## Plasmodium falciparum PFS47 (Female gametocyte surface protein P47)

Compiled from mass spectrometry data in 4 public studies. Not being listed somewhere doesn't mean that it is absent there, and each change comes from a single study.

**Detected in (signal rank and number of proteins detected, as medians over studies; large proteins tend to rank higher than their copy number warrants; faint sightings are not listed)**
stage V gametocytes  no. 300 of 2300 (1 study)
gametocytes  no. 820 of 3300 (2 studies, 710 to 940)
cultured cells  no. 920 of 4100 (1 study)

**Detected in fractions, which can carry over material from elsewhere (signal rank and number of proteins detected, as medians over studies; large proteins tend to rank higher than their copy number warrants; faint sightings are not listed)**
gametocytes, 45-60% sucrose fraction  no. 51 of 1700 (1 study)
gametocytes, 35-45% sucrose fraction  no. 60 of 1700 (1 study)
gametocytes, 25-35% sucrose fraction  no. 67 of 1600 (1 study)

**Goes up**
DPL deletion vs wild type, day 6 [Plasmodium falciparum IGP2 gametocytes in cultured human red blood cells]: 2.1x (n=4)
DPL deletion vs wild type, day 9 [Plasmodium falciparum IGP2 gametocytes in cultured human red blood cells]: 1.7x (n=4)
DPL deletion vs wild type, day 12 [Plasmodium falciparum IGP2 gametocytes in cultured human red blood cells]: 1.6x (n=4)

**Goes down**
GID1 knockout vs wild type [Plasmodium falciparum parasites in cultured human red blood cells, whole cell lysate]: 3.2x (n=5)
GID2 knockout vs wild type [Plasmodium falciparum parasites in cultured human red blood cells, whole cell lysate]: 3.7x (n=5)